## Ribosome-associated proteins enriched by RAPIDASH from mouse E14 embryonic stem cells (1 to 244 of 732)

RAPIDASH is a tag-free method for enriching ribosomes and the proteins bound to them from any sample, without genetically tagging a ribosomal protein. It was applied to mouse E14 embryonic stem cell lysates to catalogue ribosome-associated proteins. Proteins were quantified with isobaric TMT labels.

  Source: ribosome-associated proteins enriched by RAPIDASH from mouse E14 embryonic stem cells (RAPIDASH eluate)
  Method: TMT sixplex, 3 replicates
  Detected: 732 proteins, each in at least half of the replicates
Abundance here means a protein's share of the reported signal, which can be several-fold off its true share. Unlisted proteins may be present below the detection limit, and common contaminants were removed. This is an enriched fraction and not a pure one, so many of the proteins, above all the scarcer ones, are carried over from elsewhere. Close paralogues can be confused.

Symbol,Protein name,Abundance (%),Seen in
Ncl,Nucleolin,2.2,3/3
Rpl4,Large ribosomal subunit protein uL4,1.6,3/3
Rpl3,Large ribosomal subunit protein uL3,1.6,3/3
Rps3a,Small ribosomal subunit protein eS1,1.4,3/3
Rps4x,Small ribosomal subunit protein eS4,1.4,3/3
Npm1,Nucleophosmin,1.3,3/3
Rps6,Small ribosomal subunit protein eS6,1.3,3/3
Rpl10,Large ribosomal subunit protein uL16,1.2,3/3
Rps3,Small ribosomal subunit protein uS3,1.1,3/3
Rpl5,Large ribosomal subunit protein uL18,1.1,3/3
Rps9,Small ribosomal subunit protein uS4,1.1,3/3
Rpl7a,Large ribosomal subunit protein eL8,1.1,3/3
Hspa8,Heat shock cognate 71 kDa protein,1,3/3
Eif3a,Eukaryotic translation initiation factor 3 subunit A,1,3/3
Rps11,Small ribosomal subunit protein uS17,1,3/3
Rps2,Small ribosomal subunit protein uS5,0.98,3/3
Hnrnpu,Heterogeneous nuclear ribonucleoprotein U,0.97,3/3
Rpl24,Large ribosomal subunit protein eL24,0.92,3/3
Rpl18a,Large ribosomal subunit protein eL20,0.91,3/3
Pabpc1,Polyadenylate-binding protein 1,0.9,3/3
Eef2,Elongation factor 2,0.89,3/3
Rpl13,Large ribosomal subunit protein eL13,0.89,3/3
Rpl8,Large ribosomal subunit protein uL2,0.88,3/3
Rpl7,Large ribosomal subunit protein uL30,0.86,3/3
Rpl14,Large ribosomal subunit protein eL14,0.84,3/3
Rpl35a,Large ribosomal subunit protein eL33,0.81,3/3
Rps19,Small ribosomal subunit protein eS19,0.78,3/3
Pa2g4,Proliferation-associated protein 2G4,0.77,3/3
Rpl21,Large ribosomal subunit protein eL21,0.76,3/3
Trim28,Transcription intermediary factor 1-beta,0.74,3/3
Rpl13a,Large ribosomal subunit protein uL13,0.74,3/3
Rps13,Small ribosomal subunit protein uS15,0.74,3/3
Rpl26,Large ribosomal subunit protein uL24,0.73,3/3
Rps8,Small ribosomal subunit protein eS8,0.72,3/3
Rps7,Small ribosomal subunit protein eS7,0.72,3/3
Rack1,Small ribosomal subunit protein RACK1,0.7,3/3
Rpl6,Large ribosomal subunit protein eL6,0.7,3/3
Rpl32,Large ribosomal subunit protein eL32,0.69,3/3
Rpl19,Large ribosomal subunit protein eL19,0.68,3/3
Rpl38,Large ribosomal subunit protein eL38,0.66,3/3
Rps18,Small ribosomal subunit protein uS13,0.66,3/3
Rpl23a,Large ribosomal subunit protein uL23,0.64,3/3
Rpl17,Large ribosomal subunit protein uL22,0.64,3/3
Rps16,Small ribosomal subunit protein uS9,0.63,3/3
Rpl29,Large ribosomal subunit protein eL29,0.62,3/3
Rpl10a,Large ribosomal subunit protein uL1,0.61,3/3
Eprs1,Bifunctional glutamate/proline--tRNA ligase,0.6,3/3
Rpl36,Large ribosomal subunit protein eL36,0.59,3/3
Rps17,Small ribosomal subunit protein eS17,0.57,3/3
Eif3c,Eukaryotic translation initiation factor 3 subunit C,0.56,3/3
Rpl12,Large ribosomal subunit protein uL11,0.56,3/3
Rpl28,Large ribosomal subunit protein eL28,0.54,3/3
Rpl34,Large ribosomal subunit protein eL34,0.52,3/3
Rpl15,Large ribosomal subunit protein eL15,0.51,3/3
Rpl27a,Large ribosomal subunit protein uL15,0.51,3/3
Serbp1,SERPINE1 mRNA-binding protein 1,0.5,3/3
Rpl18,Large ribosomal subunit protein eL18,0.5,3/3
Abce1,ATP-binding cassette sub-family E member 1,0.5,3/3
Rplp0,Large ribosomal subunit protein uL10,0.49,3/3
Hsp90ab1,Heat shock protein HSP 90-beta,0.49,3/3
Rpl31,Large ribosomal subunit protein eL31,0.49,3/3
Eef1a1,Elongation factor 1-alpha 1,0.48,3/3
Eif3b,Eukaryotic translation initiation factor 3 subunit B,0.47,3/3
Rpl11,Large ribosomal subunit protein uL5,0.45,3/3
Rps20,Small ribosomal subunit protein uS10,0.45,3/3
Rpsa,Small ribosomal subunit protein uS2,0.45,3/3
Slc25a5,ADP/ATP translocase 2,0.44,3/3
Rpl23,Large ribosomal subunit protein uL14,0.44,3/3
Rps5,Small ribosomal subunit protein uS7,0.44,3/3
Rps23,Small ribosomal subunit protein uS12,0.44,3/3
Rpl36a,Large ribosomal subunit protein eL42,0.44,3/3
Rpl9,Large ribosomal subunit protein uL6,0.42,3/3
Igf2bp1,Insulin-like growth factor 2 mRNA-binding protein 1,0.42,3/3
Rps12,Small ribosomal subunit protein eS12,0.41,3/3
Rpl30,Large ribosomal subunit protein eL30,0.4,3/3
Rpl27,Large ribosomal subunit protein eL27,0.4,3/3
Tuba1b,Tubulin alpha-1B chain,0.39,3/3
Rps15a,Small ribosomal subunit protein uS8,0.38,3/3
Psmc2,26S proteasome regulatory subunit 7,0.38,3/3
Rps24,Small ribosomal subunit protein eS24,0.38,3/3
Cct8,T-complex protein 1 subunit theta,0.38,3/3
Cct5,T-complex protein 1 subunit epsilon,0.37,3/3
Tubb5,Tubulin beta-5 chain,0.37,3/3
Cct4,T-complex protein 1 subunit delta,0.37,3/3
Cct6a,T-complex protein 1 subunit zeta,0.35,3/3
Psmd1,26S proteasome non-ATPase regulatory subunit 1,0.35,3/3
Eif2s3x/Eif2s3y,"Eukaryotic translation initiation factor 2 subunit 3, X-linked",0.35,3/3
Ddx5,Probable ATP-dependent RNA helicase DDX5,0.34,3/3
Ddx21,Nucleolar RNA helicase 2,0.34,3/3
Eif2s1,Eukaryotic translation initiation factor 2 subunit 1,0.34,3/3
Parp1,Poly [ADP-ribose] polymerase 1,0.33,3/3
Atp5f1a,"ATP synthase F(1) complex subunit alpha, mitochondrial",0.33,3/3
Kars1,Lysine--tRNA ligase,0.32,3/3
Dars1,"Aspartate--tRNA ligase, cytoplasmic",0.32,3/3
Rps14,Small ribosomal subunit protein uS11,0.32,3/3
Cct3,T-complex protein 1 subunit gamma,0.31,3/3
Psma6,Proteasome subunit alpha type-6,0.31,3/3
Top2a,DNA topoisomerase 2-alpha,0.31,3/3
Caprin1,Caprin-1,0.3,3/3
Lars1,"Leucine--tRNA ligase, cytoplasmic",0.3,3/3
Eif3i,Eukaryotic translation initiation factor 3 subunit I,0.3,3/3
Cad,Multifunctional protein CAD,0.3,3/3
Eif3d,Eukaryotic translation initiation factor 3 subunit D,0.3,3/3
Lyar,Cell growth-regulating nucleolar protein,0.29,3/3
Hsp90aa1,Heat shock protein HSP 90-alpha,0.29,3/3
Lire1,LINE-1 retrotransposable element ORF1 protein,0.29,3/3
Psma3,Proteasome subunit alpha type-3,0.29,3/3
Rps29,Small ribosomal subunit protein uS14,0.29,3/3
Mars1,"Methionine--tRNA ligase, cytoplasmic",0.29,3/3
Hspa9,"Stress-70 protein, mitochondrial",0.28,3/3
Rpl22,Large ribosomal subunit protein eL22,0.28,3/3
Cct7,T-complex protein 1 subunit eta,0.28,3/3
Eif3l,Eukaryotic translation initiation factor 3 subunit L,0.28,3/3
Psmc3,26S proteasome regulatory subunit 6A,0.28,3/3
Vcp,Transitional endoplasmic reticulum ATPase,0.28,3/3
Eif2s2,Eukaryotic translation initiation factor 2 subunit 2,0.27,3/3
Cct2,T-complex protein 1 subunit beta,0.27,3/3
Rars1,"Arginine--tRNA ligase, cytoplasmic",0.27,3/3
H1-3/H1-4,Histone H1.3,0.26,3/3
Psmc6,26S proteasome regulatory subunit 10B,0.26,3/3
Dync1h1,Cytoplasmic dynein 1 heavy chain 1,0.25,3/3
Rps21,Small ribosomal subunit protein eS21,0.25,3/3
Iars1,"Isoleucine--tRNA ligase, cytoplasmic",0.25,3/3
Psma4,Proteasome subunit alpha type-4,0.24,3/3
Psmd2,26S proteasome non-ATPase regulatory subunit 2,0.24,3/3
Tcp1,T-complex protein 1 subunit alpha,0.24,3/3
Rps25,Small ribosomal subunit protein eS25,0.24,3/3
G3bp1,Ras GTPase-activating protein-binding protein 1,0.24,3/3
Psmc4,26S proteasome regulatory subunit 6B,0.24,3/3
Atxn2l,Ataxin-2-like protein,0.23,3/3
Psma1,Proteasome subunit alpha type-1,0.23,3/3
Hnrnpab,Heterogeneous nuclear ribonucleoprotein A/B,0.23,3/3
Rps26,Small ribosomal subunit protein eS26,0.23,3/3
Rpl37,Large ribosomal subunit protein eL37,0.23,3/3
Rps27a,Ubiquitin-ribosomal protein eS31 fusion protein,0.23,3/3
Syncrip,Heterogeneous nuclear ribonucleoprotein Q,0.23,3/3
Phb2,Prohibitin-2,0.22,3/3
Atp5f1b,"ATP synthase F(1) complex catalytic subunit beta, mitochondrial",0.22,3/3
Mybbp1a,Myb-binding protein 1A,0.22,3/3
Eif3h,Eukaryotic translation initiation factor 3 subunit H,0.22,3/3
Eef1g,Elongation factor 1-gamma,0.22,3/3
Rpl35,Large ribosomal subunit protein uL29,0.22,3/3
Psmc5,26S proteasome regulatory subunit 8,0.22,3/3
Psmd3,26S proteasome non-ATPase regulatory subunit 3,0.22,3/3
Eif5a/Eif5a2,Eukaryotic translation initiation factor 5A-1,0.21,3/3
Eif3e,Eukaryotic translation initiation factor 3 subunit E,0.21,3/3
Rps28,Small ribosomal subunit protein eS28,0.21,3/3
Hnrnpm,Heterogeneous nuclear ribonucleoprotein M,0.2,3/3
Rpl37a,Large ribosomal subunit protein eL43,0.2,3/3
Psmd11,26S proteasome non-ATPase regulatory subunit 11,0.19,3/3
Hspa5,Endoplasmic reticulum chaperone BiP,0.19,3/3
Fau,Ubiquitin-like FUBI-ribosomal protein eS30 fusion protein,0.19,3/3
Aimp1,Aminoacyl tRNA synthase complex-interacting multifunctional protein 1,0.18,3/3
Rps10,Small ribosomal subunit protein eS10,0.18,3/3
Ruvbl1,RuvB-like 1,0.17,3/3
Nob1,RNA-binding protein NOB1,0.17,3/3
Psma7,Proteasome subunit alpha type-7,0.17,3/3
Tsr1,Pre-rRNA-processing protein TSR1 homolog,0.17,3/3
Ilf3,Interleukin enhancer-binding factor 3,0.17,3/3
Snd1,Staphylococcal nuclease domain-containing protein 1,0.16,3/3
Ruvbl2,RuvB-like 2,0.16,3/3
Qars1,Glutamine--tRNA ligase,0.16,3/3
Eif3f,Eukaryotic translation initiation factor 3 subunit F,0.15,3/3
Csnk2a1,Casein kinase II subunit alpha,0.15,3/3
Ssb,Lupus La protein homolog,0.15,3/3
Psmb2,Proteasome subunit beta type-2,0.15,3/3
Mrpl15,Large ribosomal subunit protein uL15m,0.15,3/3
Psmd13,26S proteasome non-ATPase regulatory subunit 13,0.15,3/3
Psmb4,Proteasome subunit beta type-4,0.14,3/3
Sub1,Activated RNA polymerase II transcriptional coactivator p15,0.14,3/3
Eif3g,Eukaryotic translation initiation factor 3 subunit G,0.14,3/3
Psmd6,26S proteasome non-ATPase regulatory subunit 6,0.14,3/3
Atp5pd,"ATP synthase peripheral stalk subunit d, mitochondrial",0.14,3/3
Psmb6,Proteasome subunit beta type-6,0.14,3/3
G3bp2,Ras GTPase-activating protein-binding protein 2,0.14,3/3
Eif4a1,Eukaryotic initiation factor 4A-I,0.14,3/3
Psmc1,26S proteasome regulatory subunit 4,0.14,3/3
Znf622,Cytoplasmic 60S subunit biogenesis factor ZNF622,0.14,3/3
Pdha1,"Pyruvate dehydrogenase E1 component subunit alpha, somatic form, mitochondrial",0.13,3/3
Psmd12,26S proteasome non-ATPase regulatory subunit 12,0.13,3/3
Lin28a,Protein lin-28 homolog A,0.13,3/3
Rps15,Small ribosomal subunit protein uS19,0.13,3/3
Hnrnpd,Heterogeneous nuclear ribonucleoprotein D0,0.13,3/3
Eif4g1,Eukaryotic translation initiation factor 4 gamma 1,0.12,3/3
Fkbp3,Peptidyl-prolyl cis-trans isomerase FKBP3,0.12,3/3
Psmb1,Proteasome subunit beta type-1,0.12,3/3
Eif1a/Eif1ax,Eukaryotic translation initiation factor 1A,0.12,3/3
Psmb5,Proteasome subunit beta type-5,0.12,3/3
Impdh2,Inosine-5'-monophosphate dehydrogenase 2,0.12,3/3
Eef1d,Elongation factor 1-delta,0.12,3/3
Actb/Actg1,"Actin, cytoplasmic 1",0.11,3/3
Mthfd1,"C-1-tetrahydrofolate synthase, cytoplasmic",0.11,3/3
Rps27,Small ribosomal subunit protein eS27,0.11,3/3
Lsg1,Large subunit GTPase 1 homolog,0.11,3/3
Rplp2,Large ribosomal subunit protein P2,0.11,3/3
Copa,Coatomer subunit alpha,0.11,3/3
Psma5,Proteasome subunit alpha type-5,0.11,3/3
Ddb1,DNA damage-binding protein 1,0.11,3/3
Naca,Nascent polypeptide-associated complex subunit alpha,0.11,3/3
Nsun2,RNA cytosine C(5)-methyltransferase NSUN2,0.11,3/3
Hnrnpf,Heterogeneous nuclear ribonucleoprotein F,0.11,3/3
Hspd1,"60 kDa heat shock protein, mitochondrial",0.11,3/3
Stip1,Stress-induced-phosphoprotein 1,0.11,3/3
Hnrnpa3,Heterogeneous nuclear ribonucleoprotein A3,0.1,3/3
Phb1,Prohibitin 1,0.1,3/3
Btf3,Transcription factor BTF3,0.1,3/3
Eif6,Eukaryotic translation initiation factor 6,0.098,3/3
Psmd4,26S proteasome non-ATPase regulatory subunit 4,0.097,3/3
Uba52/Ubb/Ubc,Ubiquitin-ribosomal protein eL40 fusion protein,0.096,2/3
Hspb1,Heat shock protein beta-1,0.094,3/3
L1td1,LINE-1 type transposase domain-containing protein 1,0.092,3/3
Set,Protein SET,0.092,3/3
Psma2,Proteasome subunit alpha type-2,0.089,3/3
Gemin5,Gem-associated protein 5,0.089,3/3
Eif3m,Eukaryotic translation initiation factor 3 subunit M,0.089,3/3
Tcof1,Treacle protein,0.088,3/3
Psmd7,26S proteasome non-ATPase regulatory subunit 7,0.084,3/3
Kpnb1,Importin subunit beta-1,0.083,3/3
Csnk2b,Casein kinase II subunit beta,0.083,3/3
Aldoa,Fructose-bisphosphate aldolase A,0.081,3/3
Tubb4b/Tubb4a,Tubulin beta-4B chain,0.08,3/3
Eif3k,Eukaryotic translation initiation factor 3 subunit K,0.08,3/3
Larp4,La-related protein 4,0.08,3/3
Slc25a4,ADP/ATP translocase 1,0.079,3/3
Ilf2,Interleukin enhancer-binding factor 2,0.079,3/3
Psmb3,Proteasome subunit beta type-3,0.078,3/3
Mrpl11,Large ribosomal subunit protein uL11m,0.077,3/3
Aimp2,Aminoacyl tRNA synthase complex-interacting multifunctional protein 2,0.075,3/3
Cltc,Clathrin heavy chain 1,0.075,3/3
Nmd3,60S ribosomal export protein NMD3,0.075,3/3
Mrpl39,Large ribosomal subunit protein mL39,0.075,3/3
H3-3a/H3c2/H3c1/…,Histone H3.3,0.074,3/3
Abcf2,ATP-binding cassette sub-family F member 2,0.074,3/3
Atad3a,ATPase family AAA domain-containing protein 3A,0.074,3/3
Psmd14,26S proteasome non-ATPase regulatory subunit 14,0.074,3/3
Sf3b3,Splicing factor 3B subunit 3,0.073,3/3
Ptbp1,Polypyrimidine tract-binding protein 1,0.073,3/3
Top1,DNA topoisomerase 1,0.072,3/3
Mrps23,Small ribosomal subunit protein mS23,0.072,3/3
H4c1,Histone H4,0.072,3/3
Ankrd17,Ankyrin repeat domain-containing protein 17,0.071,3/3
Ubtf,Nucleolar transcription factor 1,0.071,3/3
Pdhb,"Pyruvate dehydrogenase E1 component subunit beta, mitochondrial",0.071,3/3
Mrps5,Small ribosomal subunit protein uS5m,0.07,3/3

Ribosomal proteins of both subunits make up most of the top of the list. Nucleolin and nucleophosmin, which are nucleolar proteins involved in ribosome biogenesis, rank among the highest. Translation factors (Eef2, Eif3a, Eif3c, Pabpc1) and Pa2g4, a known ribosome-binding protein, are also near the top.